## COP9 signalosome complex subunit 2 (COPS2), Sus scrofa [A0A5K1ULP5]

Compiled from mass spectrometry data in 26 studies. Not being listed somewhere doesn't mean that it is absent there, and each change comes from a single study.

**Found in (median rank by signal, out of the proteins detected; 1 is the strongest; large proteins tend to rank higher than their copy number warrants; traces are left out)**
oocytes — #370 of 1700 (1 study)
left ventricle — #740 of 5000 (1 study)
left atrium — #800 of 5200 (1 study)
right atrium — #810 of 5200 (1 study)
endometrium — #820 of 5100 (1 study)
right ventricle — #860 of 5000 (1 study)
pituitary gland — #1000 of 6400 (1 study)
caudate nucleus — #920 of 5100 (1 study)
cerebral cortex — #960 of 4600 (1 study)
pancreatic ductal organoids — #1500 of 8300 (1 study)
skeletal muscle — #950 of 3000 (1 study)
longissimus dorsi muscle — #1300 of 5100 (1 study)
kidney — #1200 of 3300 (1 study)
anterior pituitary cells — #1700 of 6400 (1 study)
artery — #960 of 2100 (1 study)
lung — #1400 of 4200 (2 studies, 1200 to 1600)
heart left ventricle — #1400 of 3500 (1 study)
IPEC-J2 cells — #1000 of 2000 (1 study)
lung — #1200 of 2800 (2 studies, 590 to 1900)
airway leukocytes — #1200 of 2400 (1 study)
liver — #1800 of 5600 (1 study)
lung lower lobe — #1400 of 3200 (1 study)
peripheral blood mononuclear cells — #1300 of 2800 (1 study)
lung upper lobe — #1400 of 2900 (1 study)
duodenum — #1600 of 3500 (1 study)
fermented sausage (Sus scrofa with Lactococcus lactis) — #1200 of 1900 (1 study)
pancreas — #2300 of 6500 (2 studies, 1600 to 2900)
IPEC-J2 cells (Sus scrofa with Salmonella enterica) — #1300 of 2100 (1 study)
breast — #1400 of 2200 (1 study)
granulosa cells — #1900 of 3700 (2 studies, 1500 to 2300)
jejunum — #1800 of 3500 (1 study)
distal colon — #1800 of 3200 (1 study)
stomach pylorus — #1800 of 3000 (1 study)

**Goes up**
6 months vs 0 months old, large-body Lijiang pigs — longissimus dorsi muscle of large-body Lijiang pigs — 1.6x (n=3)
6 months vs 0 months old, small-body Lijiang pigs — longissimus dorsi muscle of small-body Lijiang pigs — 1.7x (n=3)